# TTC7B (Tetratricopeptide repeat domain 7B) in Canis lupus

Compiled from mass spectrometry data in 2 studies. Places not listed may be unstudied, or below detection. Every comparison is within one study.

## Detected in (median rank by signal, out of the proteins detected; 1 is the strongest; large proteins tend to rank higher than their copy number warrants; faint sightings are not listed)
* cerebrospinal fluid [no. 350 of 1000 (1 study)]
* endothelial colony-forming cells [no. 4800 of 7200 (1 study)]

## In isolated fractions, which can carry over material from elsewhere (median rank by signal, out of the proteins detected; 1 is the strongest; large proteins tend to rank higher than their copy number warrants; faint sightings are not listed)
* cerebrospinal fluid, depleted of abundant proteins [no. 260 of 1100 (1 study)]

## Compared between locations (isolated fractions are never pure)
* pooled cerebrospinal fluid from dogs | SEC fraction 3 (EV-enriched) vs intact CSF | 31x lower (n=3)